Bacteroides thetaiotaomicron BT_1047 SusD homolog

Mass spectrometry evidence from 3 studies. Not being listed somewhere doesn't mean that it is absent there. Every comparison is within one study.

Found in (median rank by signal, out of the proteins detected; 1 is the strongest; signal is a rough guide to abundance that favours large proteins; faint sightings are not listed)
- cultured cells | #1100 of 2200 (1 study)

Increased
- mucin vs glucose as sole carbon source, in Bacteroides thetaiotaomicron VPI-5482 cultures in minimal medium: quantified only in Mucin (n=3)

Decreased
- glucose-6-phosphate dehydrogenase (BT1221) deletion vs wild type, in outer membrane vesicles from cultures of Bacteroides thetaiotaomicron VPI-5482: 6-fold (n=5)